Title: Cyp305a1 (Probable cytochrome P450 305a1), Drosophila melanogaster

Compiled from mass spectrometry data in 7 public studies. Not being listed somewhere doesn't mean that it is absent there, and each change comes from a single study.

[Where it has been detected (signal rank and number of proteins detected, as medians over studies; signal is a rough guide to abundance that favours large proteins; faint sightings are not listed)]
• head | no. 2200 of 5300 (3 studies, 1300 to 3400)
• testis | no. 2900 of 5700 (1 study)
• prepupa | no. 4000 of 6900 (1 study)

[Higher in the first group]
• dissected guts of adult male Drosophila melanogaster | P. entomophila infection (16 h) vs uninfected | quantified only in male 16 h infected (n=5)
• dissected guts of adult female Drosophila melanogaster | P. entomophila infection (16 h) vs uninfected | 3-fold (n=5)
• whole third instar Drosophila melanogaster larvae | heterozygous dilp1 mutation vs mtDNA mutator alone | 2.5-fold (n=4)